Uncharacterized protein (GTF2F1) in Cavia porcellus [H0VLV9]

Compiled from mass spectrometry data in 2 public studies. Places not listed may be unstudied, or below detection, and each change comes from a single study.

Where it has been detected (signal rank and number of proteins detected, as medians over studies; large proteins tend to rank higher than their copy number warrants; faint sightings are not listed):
* retina; no. 3100 of 6600 (1 study)
* sclera; no. 3900 of 6100 (1 study)
* choroid; no. 4600 of 6700 (1 study)

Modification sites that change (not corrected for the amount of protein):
* S394 phosphorylation (XP_003461160.2): aortic constriction plus isoproterenol heart failure vs sham control, in left ventricle free wall of guinea pig hearts: 1.3x higher (n=4)